Rattus norvegicus Rfx2 (DNA-binding protein RFX2)

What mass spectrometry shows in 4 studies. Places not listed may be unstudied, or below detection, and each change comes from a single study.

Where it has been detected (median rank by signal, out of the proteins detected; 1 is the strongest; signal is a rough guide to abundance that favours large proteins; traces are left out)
• spermatocytes  no. 1200 of 4300 (1 study)
• spermatids  no. 1200 of 4200 (1 study)
• INS-1E cells  no. 3200 of 10000 (1 study)
• testis  no. 3200 of 5600 (1 study)

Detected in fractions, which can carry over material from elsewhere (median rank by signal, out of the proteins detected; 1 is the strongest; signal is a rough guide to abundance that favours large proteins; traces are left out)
• INS-1E cells, nucleus  no. 1300 of 9300 (1 study)
• INS-1E cells, membranes  no. 2500 of 9300 (1 study)

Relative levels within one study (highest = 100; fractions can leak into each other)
• fractions of INS-1E cells: nucleus 100, membranes 25, whole 21, cytoplasm 10

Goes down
• NHE6 knockout vs wild type [hippocampus of 8.5-month-old male rats]: 4.1× (n=7)

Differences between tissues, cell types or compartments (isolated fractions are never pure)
• cytoplasm vs total lysate [Rattus norvegicus INS-1E cells]: 2.4× lower (n=3)
• nucleus vs total lysate [Rattus norvegicus INS-1E cells]: 4.3× higher (n=3)